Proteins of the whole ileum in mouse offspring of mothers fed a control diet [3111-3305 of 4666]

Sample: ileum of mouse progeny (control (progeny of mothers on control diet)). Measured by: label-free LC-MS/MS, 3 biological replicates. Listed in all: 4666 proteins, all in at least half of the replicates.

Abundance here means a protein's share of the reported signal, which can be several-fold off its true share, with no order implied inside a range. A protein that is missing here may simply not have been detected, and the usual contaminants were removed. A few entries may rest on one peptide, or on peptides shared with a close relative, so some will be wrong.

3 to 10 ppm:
  Aaas (Aladin) [P58742]
  Abcg5 (ATP-binding cassette sub-family G member 5) [Q99PE8]
  Abcg8 (ATP-binding cassette sub-family G member 8) [Q9DBM0]
  Afm (Afamin) [O89020]
  Ago1 (Protein argonaute-1) [Q8CJG1]
  Aip (AH receptor-interacting protein) [O08915]
  Aldoc (Fructose-bisphosphate aldolase C) [P05063]
  Arhgap5 (Rho GTPase-activating protein 5) [P97393]
  Ash2l (Set1/Ash2 histone methyltransferase complex subunit ASH2) [Q91X20]
  Bcs1l (Mitochondrial chaperone BCS1) [Q9CZP5]
  Bri3bp (BRI3-binding protein) [Q8BXV2]
  Btf3l4 (Transcription factor BTF3 homolog 4) [Q9CQH7]
  Bysl (Bystin) [O54825]
  Ccdc51 (Mitochondrial potassium channel) [Q3URS9]
  Ccdc73 (Coiled-coil domain-containing protein 73) [Q8CDM4]
  Cd37 (Leukocyte antigen CD37) [Q61470]
  Cdc16 (Cell division cycle protein 16 homolog) [Q8R349]
  Cdc23 (Cell division cycle protein 23 homolog) [Q8BGZ4]
  Celf1 (CUGBP Elav-like family member 1) [P28659]
  Celf2 (CUGBP Elav-like family member 2) [Q9Z0H4]
  Ces1e (Carboxylesterase 1E) [Q64176]
  Cfh (Complement factor H) [P06909]
  Chmp1b1 (Charged multivesicular body protein 1B1) [Q99LU0]
  Chmp6 (Charged multivesicular body protein 6) [P0C0A3]
  Cip2a (Protein CIP2A) [Q8BWY9]
  Cltb (Clathrin light chain B) [Q6IRU5]
  Cmtr1 (Cap-specific mRNA (nucleoside-2'-O-)-methyltransferase 1) [Q9DBC3]
  Cnpy3 (Protein canopy homolog 3) [Q9DAU1]
  Cpsf7 (Cleavage and polyadenylation specificity factor subunit 7) [Q8BTV2]
  Crmp1 (Dihydropyrimidinase-related protein 1) [P97427]
  Csnk2a2 (Casein kinase II subunit alpha') [O54833]
  Cuta (Protein CutA) [Q9CQ89]
  Czib (CXXC motif containing zinc binding protein) [Q8BHG2]
  D17h6s53e (Uncharacterized protein C6orf47 homolog) [Q9Z1R4]
  Ddhd1 (Phospholipase DDHD1) [Q80YA3]
  Ddx18 (ATP-dependent RNA helicase DDX18) [Q8K363]
  Defa29 (Alpha-defensin 29) [P17533]
  Dhx29 (ATP-dependent RNA helicase DHX29) [Q6PGC1]
  Dhx36 (ATP-dependent DNA/RNA helicase DHX36) [Q8VHK9]
  Dlg3 (Disks large homolog 3) [P70175]
  Dmrt2 (Doublesex- and mab-3-related transcription factor 2) [Q8BG36]
  Dnajc9 (DnaJ homolog subfamily C member 9) [Q91WN1]
  Dpm3 (Dolichol-phosphate mannosyltransferase subunit 3) [Q9D1Q4]
  Dtna (Dystrobrevin alpha) [Q9D2N4]
  Dus3l (tRNA-dihydrouridine(47) synthase [NAD(P)(+)]-like) [Q91XI1]
  Edem3 (ER degradation-enhancing alpha-mannosidase-like protein 3) [Q2HXL6]
  Eif1ax (Eukaryotic translation initiation factor 1A, X-chromosomal) [Q8BMJ3]
  Ell (RNA polymerase II elongation factor ELL) [O08856]
  Elp3 (Elongator complex protein 3) [Q9CZX0]
  Eml1 (Echinoderm microtubule-associated protein-like 1) [Q05BC3]
  Enpp1 (Ectonucleotide pyrophosphatase/phosphodiesterase family member 1) [P06802]
  Epb41l1 (Band 4.1-like protein 1) [Q9Z2H5]
  Epb41l4b (Band 4.1-like protein 4B) [Q9JMC8]
  Erg28 (Ergosterol biosynthetic protein 28 homolog) [Q9ERY9]
  Ergic3 (Endoplasmic reticulum-Golgi intermediate compartment protein 3) [Q9CQE7]
  Esrp2 (Epithelial splicing regulatory protein 2) [Q8K0G8]
  Ewsr1 (RNA-binding protein EWS) [Q61545]
  Exoc1 (Exocyst complex component 1) [Q8R3S6]
  Exoc3l4 (Exocyst complex component 3-like protein 4) [Q6DIA2]
  Fdxr (NADPH:adrenodoxin oxidoreductase, mitochondrial) [Q61578]
  Fetub (Fetuin-B) [Q9QXC1]
  Fpgt (Fucose-1-phosphate guanylyltransferase) [G5E8F4]
  Fundc2 (FUN14 domain-containing protein 2) [Q9D6K8]
  Gnl1 (Guanine nucleotide-binding protein-like 1) [P36916]
  Golga5 (Golgin subfamily A member 5) [Q9QYE6]
  Gopc (Golgi-associated PDZ and coiled-coil motif-containing protein) [Q8BH60]
  Gpr107 (Protein GPR107) [Q8BUV8]
  Grb7 (Growth factor receptor-bound protein 7) [Q03160]
  Grk2 (Beta-adrenergic receptor kinase 1) [Q99MK8]
  Gsdmc2 (Gasdermin-C2) [Q2KHK6]
  H2-DMa (Class II histocompatibility antigen, M alpha chain) [P28078]
  Hbs1l (HBS1-like protein) [Q69ZS7]
  Hdhd5 (Haloacid dehalogenase-like hydrolase domain-containing 5) [Q91WM2]
  Hgs (Hepatocyte growth factor-regulated tyrosine kinase substrate) [Q99LI8]
  Hpcal1 (Hippocalcin-like protein 1) [P62748]
  Hrg (Histidine-rich glycoprotein) [Q9ESB3]
  Hspa13 (Heat shock 70 kDa protein 13) [Q8BM72]
  Igf2bp2 (Insulin-like growth factor 2 mRNA-binding protein 2) [Q5SF07]
  Ighg2a (Immunoglobulin heavy constant gamma 2A) [P01865]
  Igkv12-41 (Immunoglobulin kappa chain variable 12-41) [P01635]
  Ikzf1 (DNA-binding protein Ikaros) [Q03267]
  Inpp5d (Phosphatidylinositol 3,4,5-trisphosphate 5-phosphatase 1) [Q9ES52]
  Ints11 (Integrator complex subunit 11) [Q9CWS4]
  Itpr1 (Inositol 1,4,5-trisphosphate-gated calcium channel ITPR1) [P11881]
  Jagn1 (Protein jagunal homolog 1) [Q5XKN4]
  Jak1 (Tyrosine-protein kinase JAK1) [P52332]
  Kcnma1 (Calcium-activated potassium channel subunit alpha-1) [Q08460]
  Kgd4 (Alpha-ketoglutarate dehydrogenase component 4) [Q9CQX8]
  L1cam (Neural cell adhesion molecule L1) [P11627]
  Larp4b (La-related protein 4B) [Q6A0A2]
  Lmf2 (Lipase maturation factor 2) [Q8C3X8]
  Lonp2 (Lon protease homolog 2, peroxisomal) [Q9DBN5]
  Lrrfip2 (Leucine-rich repeat flightless-interacting protein 2) [Q91WK0]
  Ltn1 (E3 ubiquitin-protein ligase listerin) [Q6A009]
  Ly75 (Lymphocyte antigen 75) [Q60767]
  Mcmbp (Mini-chromosome maintenance complex-binding protein) [Q8R3C0]
  Mfn2 (Mitofusin-2) [Q80U63]
  Mmaa (Methylmalonic aciduria type A homolog, mitochondrial) [Q8C7H1]
  Mospd2 (Motile sperm domain-containing protein 2) [Q9CWP6]
  Mrpl22 (Large ribosomal subunit protein uL22m) [Q8BU88]
  Mrpl45 (Large ribosomal subunit protein mL45) [Q9D0Q7]
  Mrps16 (Small ribosomal subunit protein bS16m) [Q9CPX7]
  Mrps18a (Large ribosomal subunit protein mL66) [Q99N85]
  Mrps21 (Small ribosomal subunit protein bS21m) [P58059]
  Mrps6 (Small ribosomal subunit protein bS6m) [P58064]
  Myd88 (Myeloid differentiation primary response protein MyD88) [P22366]
  Nat8 (N-acetyltransferase 8) [Q9JIY7]
  Ncam1 (Neural cell adhesion molecule 1) [P13595]
  Ndufa1 (NADH dehydrogenase [ubiquinone] 1 alpha subcomplex subunit 1) [O35683]
  Nfyc (Nuclear transcription factor Y subunit gamma) [P70353]
  Nol3 (Nucleolar protein 3) [Q9D1X0]
  Nudcd2 (NudC domain-containing protein 2) [Q9CQ48]
  Nup43 (Nucleoporin Nup43) [P59235]
  Nup88 (Nuclear pore complex protein Nup88) [Q8CEC0]
  Ociad1 (OCIA domain-containing protein 1) [Q9CRD0]
  Oxnad1 (Oxidoreductase NAD-binding domain-containing protein 1) [Q8VE38]
  Paqr4 (Progestin and adipoQ receptor family member 4) [Q9JJE4]
  Pdpr (Pyruvate dehydrogenase phosphatase regulatory subunit, mitochondrial) [Q7TSQ8]
  Pfdn6 (Prefoldin subunit 6) [Q03958]
  Phf5a (PHD finger-like domain-containing protein 5A) [P83870]
  Pik3r4 (Phosphoinositide 3-kinase regulatory subunit 4) [Q8VD65]
  Pin1 (Peptidyl-prolyl cis-trans isomerase NIMA-interacting 1) [Q9QUR7]
  Plekha6 (Pleckstrin homology domain-containing family A member 6) [Q7TQG1]
  Plekhh2 (Pleckstrin homology domain-containing family H member 2) [Q8C115]
  Pnlip (Pancreatic triacylglycerol lipase) [Q6P8U6]
  Podxl (Podocalyxin) [Q9R0M4]
  Pold2 (DNA polymerase delta subunit 2) [O35654]
  Polr2b (DNA-directed RNA polymerase II subunit RPB2) [Q8CFI7]
  Polr2e (DNA-directed RNA polymerases I, II, and III subunit RPABC1) [Q80UW8]
  Ppp4r1 (Serine/threonine-protein phosphatase 4 regulatory subunit 1) [Q8K2V1]
  Ppwd1 (Peptidylprolyl isomerase domain and WD repeat-containing protein 1) [Q8CEC6]
  Prkacb (cAMP-dependent protein kinase catalytic subunit beta) [P68181]
  Prkg1 (cGMP-dependent protein kinase 1) [P0C605]
  Prnp (Major prion protein) [P04925]
  Prp4k (Serine/threonine-protein kinase PRP4 homolog) [Q61136]
  Prpf38b (Pre-mRNA-splicing factor 38B) [Q80SY5]
  Psme4 (Proteasome activator complex subunit 4) [Q5SSW2]
  Ptk2 (Focal adhesion kinase 1) [P34152]
  Pum1 (Pumilio homolog 1) [Q80U78]
  Pxk (PX domain-containing protein kinase-like protein) [Q8BX57]
  Pyhin1 (Pyrin and HIN domain-containing protein 1) [Q8BV49]
  Q8VE95 (UPF0598 protein C8orf82 homolog)
  Qsox1 (Sulfhydryl oxidase 1) [Q8BND5]
  Rab11a (Ras-related protein Rab-11A) [P62492]
  Rbx1 (E3 ubiquitin-protein ligase RBX1) [P62878]
  Rdh16 (Retinol dehydrogenase 16) [O54909]
  Recql (ATP-dependent DNA helicase Q1) [Q9Z129]
  Rexo2 (Oligoribonuclease, mitochondrial) [Q9D8S4]
  Rida (2-iminobutanoate/2-iminopropanoate deaminase) [P52760]
  Rmc1 (Regulator of MON1-CCZ1 complex) [Q8VC42]
  Samd9l (Sterile alpha motif domain-containing protein 9-like) [Q69Z37]
  Sars2 (Serine--tRNA ligase, mitochondrial) [Q9JJL8]
  Scg2 (Secretogranin-2) [Q03517]
  Selenoo (Protein adenylyltransferase SelO, mitochondrial) [Q9DBC0]
  Sh3gl1 (Endophilin-A2) [Q62419]
  Sh3glb1 (Endophilin-B1) [Q9JK48]
  Slc25a17 (Peroxisomal membrane protein PMP34) [O70579]
  Slc25a35 (Solute carrier family 25 member 35) [Q5SWT3]
  Slc30a7 (Zinc transporter 7) [Q9JKN1]
  Slc35a2 (UDP-galactose translocator) [Q9R0M8]
  Slc35c1 (GDP-fucose transporter 1) [Q8BLX4]
  Slc35e1 (Solute carrier family 35 member E1) [Q8CD26]
  Slc39a7 (Zinc transporter SLC39A7) [Q31125]
  Slfn9 (Schlafen family member 9) [B1ARD6]
  Smpd3 (Sphingomyelin phosphodiesterase 3) [Q9JJY3]
  Smpd4 (Sphingomyelin phosphodiesterase 4) [Q6ZPR5]
  Snw1 (SNW domain-containing protein 1) [Q9CSN1]
  Srp14 (Signal recognition particle 14 kDa protein) [P16254]
  Sting1 (Stimulator of interferon genes protein) [Q3TBT3]
  Strn3 (Striatin-3) [Q9ERG2]
  Stub1 (E3 ubiquitin-protein ligase CHIP) [Q9WUD1]
  Syne2 (Nesprin-2) [Q6ZWQ0]
  Synpo2 (Synaptopodin-2) [Q91YE8]
  Syt1 (Synaptotagmin-1) [P46096]
  Tbc1d1 (TBC1 domain family member 1) [Q60949]
  Tex10 (Testis-expressed protein 10) [Q3URQ0]
  Tgfb1i1 (Transforming growth factor beta-1-induced transcript 1 protein) [Q62219]
  Thoc5 (THO complex subunit 5 homolog) [Q8BKT7]
  Tm6sf2 (Transmembrane 6 superfamily member 2) [Q8R1J1]
  Tm9sf1 (Transmembrane 9 superfamily member 1) [Q9DBU0]
  Top2a (DNA topoisomerase 2-alpha) [Q01320]
  Trabd (TraB domain-containing protein) [Q99JY4]
  Trip10 (Cdc42-interacting protein 4) [Q8CJ53]
  Trmt112 (Multifunctional methyltransferase subunit TRM112-like protein) [Q9DCG9]
  Tubg1 (Tubulin gamma-1 chain) [P83887]
  Txndc9 (Thioredoxin domain-containing protein 9) [Q9CQ79]
  Vav1 (Proto-oncogene vav) [P27870]
  Vps16 (Vacuolar protein sorting-associated protein 16 homolog) [Q920Q4]
  Vps28 (Vacuolar protein sorting-associated protein 28 homolog) [Q9D1C8]
  Vrk3 (Serine/threonine-protein kinase VRK3) [Q8K3G5]
  Wapl (Wings apart-like protein homolog) [Q65Z40]
  Wls (Protein wntless homolog) [Q6DID7]
  Wnk1 (Serine/threonine-protein kinase WNK1) [P83741]
  Xab2 (Pre-mRNA-splicing factor SYF1) [Q9DCD2]
  Znf326 (DBIRD complex subunit ZNF326) [O88291]